OCIAD1 – OCIA domain-containing protein 1 in Felis catus

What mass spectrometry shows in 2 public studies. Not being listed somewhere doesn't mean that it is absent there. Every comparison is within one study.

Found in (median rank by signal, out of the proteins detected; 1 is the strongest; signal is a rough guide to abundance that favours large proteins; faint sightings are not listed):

  oocytes; #730 of 3200 (1 study)
  renal cortex; #850 of 2600 (1 study)
  renal medulla; #1100 of 2400 (1 study)